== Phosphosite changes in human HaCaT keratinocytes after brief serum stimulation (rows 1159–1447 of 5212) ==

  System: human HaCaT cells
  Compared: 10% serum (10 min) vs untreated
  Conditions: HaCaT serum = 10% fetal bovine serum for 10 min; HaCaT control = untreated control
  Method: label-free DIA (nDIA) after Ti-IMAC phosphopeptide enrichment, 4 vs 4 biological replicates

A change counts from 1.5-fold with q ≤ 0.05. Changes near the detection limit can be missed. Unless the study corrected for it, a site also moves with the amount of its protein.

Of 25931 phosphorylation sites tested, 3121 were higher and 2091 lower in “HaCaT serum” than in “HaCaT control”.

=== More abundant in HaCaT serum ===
symbol	site	accession	factor	replicates agreeing	q
JPT2	S45	Q9H910	18×	4/4	0.006
CEP170	S1270	Q5SW79	18×	4/4	0.0003
RGS12	S1304	O14924	18×	4/4	0.0009
SRGAP3	S837	O43295	18×	4/4	0.002
TACC2	S749	O95359	18×	4/4	0.0005
ESYT2	S691	A0FGR8	18×	4/4	5e-05
PARP4	S1227	Q9UKK3	18×	4/4	0.009
NAB2	T8	Q15742	18×	4/4	0.02
AP1AR	T228	Q63HQ0	18×	4/4	0.004
EEF1G	S179	P26641	18×	4/4	0.03
MARK3	S583	P27448	18×	4/4	0.0003
CCT8	T71	P50990	18×	4/4	0.05
SUPT20H	S516	Q8NEM7	18×	4/4	0.02
AHNAK2	S795	Q8IVF2	18×	4/4	0.02
OXR1	S307	Q8N573	18×	4/4	0.0002
ATF7	T326	P17544	18×	4/4	0.03
KRT18	S399	P05783	18×	4/4	0.02
SRPK2	S494	P78362	18×	4/4	0.04
GPATCH8	S765	Q9UKJ3	18×	4/4	0.01
TMEM139	S146	Q8IV31	18×	4/4	0.0002
USP35	S982	Q9P2H5	18×	4/4	0.04
DENND1A	S520	Q8TEH3	18×	4/4	0.03
DNAAF2	T703	Q9NVR5	18×	4/4	0.02
MAP2	S285	P11137	18×	4/4	0.002
NAV1	T727	Q8NEY1	18×	4/4	0.002
ANKRD17	S156	O75179	18×	4/4	6e-05
IQGAP3	T1426	Q86VI3	18×	4/4	0.0002
NELFA	T227	Q9H3P2	18×	4/4	0.05
SIPA1L1	S1564	O43166	18×	4/4	0.02
RPS6KA4	S196	O75676	18×	4/4	0.009
RPAP2	S429	Q8IXW5	17×	4/4	0.03
VSIR	S235	Q9H7M9	17×	4/4	9e-06
EPS8	T629	Q12929	17×	4/4	0.003
TRIO	S2492	O75962	17×	4/4	0.0009
ACIN1	S125	Q9UKV3	17×	4/4	0.01
RBM27	S566	Q9P2N5	17×	4/4	0.0003
GPRIN1	S799	Q7Z2K8	17×	4/4	0.002
RECQL4	S27	O94761	17×	4/4	0.0003
H2BC17	S39	P23527	17×	4/4	0.05
SHROOM4	S378	Q9ULL8	17×	4/4	0.005
MORC3	S560	Q14149	17×	4/4	0.0003
SRRM2	S1348	Q9UQ35	17×	4/4	0.009
ARHGEF18	S1348	Q6ZSZ5	17×	4/4	0.002
TPRN	T267	Q4KMQ1	17×	4/4	0.02
FASN	S831	P49327	17×	4/4	0.02
SRRT	S136	Q9BXP5	17×	4/4	8e-05
DICER1	S1142	Q9UPY3	17×	4/4	0.01
NR2C2	S219	P49116	17×	4/4	0.001
GART	S802	P22102	17×	4/4	0.0001
UBAP2L	T844	Q14157	17×	4/4	0.005
STARD13	S334	Q9Y3M8	17×	4/4	0.002
BRCA1	S1328	P38398	17×	4/4	0.008
RALGAPA2	T715	Q2PPJ7	17×	4/4	0.001
PARP4	S1722	Q9UKK3	17×	4/4	0.002
EIF5	S8	P55010	17×	4/4	0.0004
HEATR6	S9	Q6AI08	17×	4/4	0.001
DTNBP1	S11	Q96EV8	16×	4/4	9e-05
AGGF1	S667	Q8N302	16×	4/4	0.01
EIF2AK4	S572	Q9P2K8	16×	4/4	0.001
MAPK14	T180	Q16539	16×	4/4	5e-05
NECTIN4	S410	Q96NY8	16×	4/4	0.04
PHACTR4	S154	Q8IZ21	16×	4/4	0.05
PKP2	S183	Q99959	16×	4/4	0.008
DIDO1	T580	Q9BTC0	16×	4/4	0.001
TRAFD1	S487	O14545	16×	4/4	0.0009
WDR24	S484	Q96S15	16×	4/4	0.0003
STBD1	S145	O95210	16×	4/4	0.006
KIF18B	S662	Q86Y91	16×	4/4	0.008
IRS1	S527	P35568	16×	4/4	0.002
ATF7	S188	P17544	16×	4/4	0.03
SH3BP1	S698	Q9Y3L3	16×	4/4	0.02
MYCBP2	S2319	O75592	16×	4/4	0.004
DSP	S2815	P15924	16×	4/4	0.05
AGFG1	S362	P52594	16×	4/4	9e-05
KMT2C	S1919	Q8NEZ4	16×	4/4	0.0004
SETD1A	S1169	O15047	16×	4/4	0.004
DGKA	S361	P23743	16×	4/4	0.02
IBTK	Y996	Q9P2D0	16×	4/4	0.001
CDC42EP4	S174	Q9H3Q1	16×	4/4	1e-05
ATXN1L	S62	P0C7T5	16×	4/4	0.0002
SLMAP	S148	Q14BN4	16×	4/4	8e-05
PHF20L1	S478	A8MW92	16×	4/4	0.006
IRS1	S616	P35568	16×	4/4	0.02
RB1	S834	P06400	16×	4/4	6e-05
INTS4	S345	Q96HW7	16×	4/4	0.0003
GAB1	Y627	Q13480	16×	4/4	0.005
PTPN13	S214	Q12923	16×	4/4	0.04
PEBP1	T51	P30086	16×	4/4	0.004
ARID1B	S1952	Q8NFD5	16×	4/4	0.0002
IQGAP1	S1443	P46940	16×	4/4	0.006
SPAG7	S202	O75391	15×	4/4	0.0002
HBS1L	S67	Q9Y450	15×	4/4	0.0006
PRKAA1	S496	Q13131	15×	4/4	0.03
KRT10	T299	P13645	15×	4/4	0.04
ELF4	Y546	Q99607	15×	4/4	0.03
RAF1	S29	P04049	15×	4/4	0.009
GTF3C1	S1962	Q12789	15×	4/4	0.001
MED13	S826	Q9UHV7	15×	4/4	0.008
CABIN1	T2156	Q9Y6J0	15×	4/4	0.01
ELK1	T417	P19419	15×	4/4	0.001
GIGYF1	S862	O75420	15×	4/4	0.0007
SAFB	T224	Q15424	15×	4/4	0.0002
GAB1	Y659	Q13480	15×	4/4	7e-05
VPS13D	S926	Q5THJ4	15×	4/4	0.003
SZT2	S2136	Q5T011	15×	4/4	0.004
CBL	S791	P22681	15×	4/4	0.006
TBC1D9B	S796	Q66K14	15×	4/4	0.002
SOS1	S1134	Q07889	15×	4/4	3e-05
SUGP2	T7	Q8IX01	15×	4/4	0.009
RPS6KB1	S427	P23443	15×	4/4	0.001
EPRS1	S944	P07814	15×	4/4	0.006
KMT2D	S4974	O14686	15×	4/4	0.003
TBC1D5	S730	Q92609	15×	4/4	0.03
NHSL3	S391	Q9P206	15×	4/4	0.04
PAPOLG	S525	Q9BWT3	15×	4/4	2e-05
PPP2R5A	S5	Q15172	15×	4/4	0.02
REEP4	S150	Q9H6H4	15×	4/4	0.002
MAML2	S540	Q8IZL2	15×	4/4	0.0002
MIDEAS	S648	Q6PJG2	15×	4/4	0.02
ZNRD2	S103	O60232	15×	4/4	0.0002
ATRX	S784	P46100	15×	4/4	0.002
ARHGAP42	S587	A6NI28	15×	4/4	0.002
CNST	T294	Q6PJW8	15×	4/4	0.01
WDR24	S470	Q96S15	14×	4/4	0.002
MISP	S84	Q8IVT2	14×	4/4	0.007
ETS1	T38	P14921	14×	4/4	0.001
RAI1	S1064	Q7Z5J4	14×	4/4	0.002
NCOA6	S884	Q14686	14×	4/4	0.03
CHEK1	S317	O14757	14×	4/4	0.03
DUS1L	T460	Q6P1R4	14×	4/4	7e-05
ACIN1	S987	Q9UKV3	14×	4/4	0.007
CUX1	S1215	P39880	14×	4/4	0.03
RELCH	S439	Q9P260	14×	4/4	0.01
SH2B1	S96	Q9NRF2	14×	4/4	0.0001
NOS1	S852	P29475	14×	4/4	1e-05
PACS2	S366	Q86VP3	14×	4/4	0.01
AFDN	S557	P55196	14×	4/4	0.009
NACA	S2049	E9PAV3	14×	4/4	6e-05
TACC2	T2246	O95359	14×	4/4	0.005
LY75	S1703	O60449	14×	4/4	0.02
AJUBA	S237	Q96IF1	14×	4/4	0.02
DDA1	S33	Q9BW61	14×	4/4	0.0005
DDX20	S500	Q9UHI6	14×	4/4	0.002
SHC1	S388	P29353	14×	4/4	0.04
KATNIP	S790	O60303	14×	4/4	0.0004

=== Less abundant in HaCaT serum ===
gene name	residue	accession	factor	replicates agreeing	q
ITPRID2	S209	P28290	8.9×	4/4	0.02
DAB2IP	Y945	Q5VWQ8	8.9×	4/4	0.04
AFDN	S1512	P55196	8.9×	4/4	0.002
LMO7	S263	Q8WWI1	8.9×	4/4	0.02
KRT14	S51	P02533	8.9×	4/4	0.03
AKAP13	S1647	Q12802	8.9×	4/4	0.007
CASC3	T441	O15234	8.9×	4/4	0.05
NEK9	T877	Q8TD19	8.8×	4/4	0.006
SORBS3	S348	O60504	8.8×	4/4	0.002
CKAP4	S232	Q07065	8.8×	4/4	0.03
MAST2	S1399	Q6P0Q8	8.8×	4/4	6e-05
TBC1D10B	S141	Q4KMP7	8.7×	4/4	0.007
SSBP3	S387	Q9BWW4	8.7×	4/4	0.05
BLTP2	S401	Q14667	8.7×	4/4	0.02
AK1	S178	P00568	8.7×	4/4	0.03
SRRM1	S695	Q8IYB3	8.6×	4/4	0.001
SEPTIN9	S111	Q9UHD8	8.6×	4/4	0.02
ZNF768	Y142	Q9H5H4	8.6×	4/4	0.006
JUND	S255	P17535	8.6×	4/4	0.005
ZC3H13	S1014	Q5T200	8.6×	4/4	0.002
KSR1	S334	Q8IVT5	8.5×	4/4	0.008
SRRM2	S1444	Q9UQ35	8.5×	4/4	0.005
DENND4C	S1293	Q5VZ89	8.4×	4/4	0.001
EPB41L4A	S448	Q9HCS5	8.4×	4/4	0.03
WNK1	S2145	Q9H4A3	8.4×	4/4	0.003
PTPN13	S302	Q12923	8.4×	4/4	0.03
TAF6L	S589	Q9Y6J9	8.4×	4/4	0.0007
SLK	S354	Q9H2G2	8.3×	4/4	0.0003
PRR15	S4	Q8IV56	8.3×	4/4	0.004
MCTP2	S77	Q6DN12	8.1×	4/4	0.01
RGL3	S569	Q3MIN7	8.1×	4/4	0.0002
ACACA	S29	Q13085	8.1×	4/4	0.003
LRRC8B	S177	Q6P9F7	8.1×	4/4	0.01
SH3PXD2A	S1043	Q5TCZ1	8.1×	4/4	3e-05
AMOTL1	S842	Q8IY63	8×	4/4	0.02
CROCC	S1619	Q5TZA2	8×	4/4	0.03
BCAR3	T130	O75815	8×	4/4	0.02
ZDHHC5	S345	Q9C0B5	8×	4/4	0.0001
LRBA	S979	P50851	8×	4/4	0.02
TLK1	S174	Q9UKI8	7.9×	4/4	0.03
DDIT4	S19	Q9NX09	7.9×	4/4	0.02
MIER1	S488	Q8N108	7.9×	4/4	0.0006
USP6NL	S396	Q92738	7.9×	4/4	0.0005
ANKRD11	S1698	Q6UB99	7.9×	4/4	0.02
CCDC120	S498	Q96HB5	7.9×	4/4	0.008
IRS2	S1162	Q9Y4H2	7.9×	4/4	0.0002
DSP	S2591	P15924	7.9×	4/4	0.03
ABCC4	S665	O15439	7.8×	4/4	0.01
KIAA1217	Y490	Q5T5P2	7.8×	4/4	0.02
YBX1	S176	P67809	7.7×	4/4	7e-05
ZNF395	T467	Q9H8N7	7.7×	4/4	0.04
SMG8	S895	Q8ND04	7.7×	4/4	0.02
FARP1	S427	Q9Y4F1	7.7×	4/4	0.0006
THRAP3	Y328	Q9Y2W1	7.7×	4/4	0.03
KMT2D	S2251	O14686	7.7×	4/4	0.0007
KIF13B	S1497	Q9NQT8	7.7×	4/4	0.05
ANKHD1	T1538	Q8IWZ3	7.6×	4/4	8e-05
LRBA	S1052	P50851	7.6×	4/4	0.008
PPFIA3	S1164	O75145	7.6×	4/4	0.001
PRAG1	S53	Q86YV5	7.6×	4/4	0.006
ARHGEF5	T645	Q12774	7.6×	4/4	0.05
PLEKHN1	T383	Q494U1	7.6×	4/4	0.02
BTBD7	S966	Q9P203	7.6×	4/4	0.01
ABL1	T814	P00519	7.6×	4/4	0.0006
GLIS2	S54	Q9BZE0	7.5×	4/4	0.03
BRD1	S814	O95696	7.5×	4/4	0.002
BICD1	S570	Q96G01	7.5×	4/4	0.008
PRP4K	S427	Q13523	7.5×	4/4	0.002
PIKFYVE	S76	Q9Y2I7	7.5×	4/4	0.02
RASAL2	S739	Q9UJF2	7.5×	4/4	0.03
CBR3	S197	O75828	7.4×	4/4	0.02
ZNF609	S433	O15014	7.4×	4/4	0.0005
ARHGAP21	S370	Q5T5U3	7.4×	4/4	0.05
TRIP6	S71	Q15654	7.4×	4/4	0.03
FZD6	S624	O60353	7.4×	4/4	0.01
FAM83H	S1009	Q6ZRV2	7.3×	4/4	0.02
CDV3	S107	Q9UKY7	7.3×	4/4	0.01
PKP3	S93	Q9Y446	7.3×	4/4	0.007
GIT2	S500	Q14161	7.3×	4/4	0.007
CCDC61	S376	Q9Y6R9	7.2×	4/4	0.0007
MED10	S107	Q9BTT4	7.2×	4/4	0.04
TACC2	S1796	O95359	7.2×	4/4	0.04
DAPK2	S318	Q9UIK4	7.2×	4/4	0.007
HERC1	S2723	Q15751	7.2×	4/4	0.0005
PHLDB1	S489	Q86UU1	7.1×	4/4	0.0007
NUP88	S35	Q99567	7.1×	4/4	0.04
GIT1	Y545	Q9Y2X7	7.1×	4/4	0.03
FKBPL	T3	Q9UIM3	7.1×	4/4	0.0006
COL17A1	S96	Q9UMD9	7.1×	4/4	0.01
ARHGEF17	S914	Q96PE2	7.1×	4/4	0.0004
C11orf52	T30	Q96A22	7.1×	4/4	0.002
NCKAP5L	S477	Q9HCH0	7×	4/4	0.002
GAS2L1	T369	Q99501	7×	4/4	0.008
NEK7	S5	Q8TDX7	7×	4/4	0.0003
EHBP1L1	S245	Q8N3D4	7×	4/4	0.02
CASP8AP2	S1448	Q9UKL3	7×	4/4	0.003
RAI14	Y387	Q9P0K7	7×	4/4	0.008
LAS1L	S235	Q9Y4W2	7×	4/4	0.02
ENAH	S477	Q8N8S7	6.9×	4/4	0.02
MAP3K11	S548	Q16584	6.9×	4/4	0.02
CCDC6	S359	Q16204	6.9×	4/4	6e-05
MICAL3	S1406	Q7RTP6	6.9×	4/4	0.04
TRAF3IP2	S155	O43734	6.9×	4/4	0.03
NRG1	S619	Q02297	6.9×	4/4	0.03
MTMR2	S6	Q13614	6.9×	4/4	0.03
CAMSAP2	S970	Q08AD1	6.9×	4/4	0.03
BPTF	S1827	Q12830	6.8×	4/4	0.03
CSNK1D	S356	P48730	6.8×	4/4	0.01
TICRR	S1850	Q7Z2Z1	6.8×	4/4	0.0009
LMO7	S276	Q8WWI1	6.8×	4/4	0.003
RABEP1	S410	Q15276	6.7×	4/4	0.04
AFDN	S1262	P55196	6.7×	4/4	0.04
CELSR2	S2648	Q9HCU4	6.6×	4/4	0.02
EIF4G2	S454	P78344	6.6×	4/4	0.001
RASAL2	S708	Q9UJF2	6.6×	4/4	0.02
PPFIBP2	S414	Q8ND30	6.6×	4/4	0.0006
NUP35	T106	Q8NFH5	6.5×	4/4	0.04
BCOR	S367	Q6W2J9	6.5×	4/4	0.05
WASHC2A	S787	Q641Q2	6.5×	4/4	0.04
ANKRD11	S73	Q6UB99	6.5×	4/4	0.02
MGA	S2960	Q8IWI9	6.5×	4/4	0.02
ABLIM2	S476	Q6H8Q1	6.4×	4/4	0.04
REPS1	S540	Q96D71	6.4×	4/4	0.02
GPHN	T286	Q9NQX3	6.4×	4/4	0.0008
ANKRD11	S834	Q6UB99	6.4×	4/4	0.0009
CEP152	S526	O94986	6.4×	4/4	0.05
RHBDF2	S166	Q6PJF5	6.4×	4/4	0.01
MIA2	T1191	Q96PC5	6.3×	4/4	0.03
CASK	S403	O14936	6.3×	4/4	0.04
TRAPPC10	S685	P48553	6.3×	4/4	0.05
LIN9	S321	Q5TKA1	6.3×	4/4	0.01
AIFM1	T105	O95831	6.3×	4/4	0.003
KAT7	S53	O95251	6.3×	4/4	0.03
KRT18	S319	P05783	6.3×	4/4	0.006
DLG5	T984	Q8TDM6	6.3×	4/4	0.0008
ARHGAP5	S1176	Q13017	6.3×	4/4	0.04
RREB1	S42	Q92766	6.3×	4/4	0.007
DAXX	S668	Q9UER7	6.2×	4/4	0.03
HSPBP1	S57	Q9NZL4	6.2×	4/4	0.04
PDZD8	S967	Q8NEN9	6.2×	4/4	0.0001
TULP4	S1374	Q9NRJ4	6.2×	4/4	0.0009
KIF13B	S1644	Q9NQT8	6.2×	4/4	1e-05
ESCO2	S70	Q56NI9	6.1×	4/4	0.04
BCL6	S260	P41182	6.1×	4/4	0.03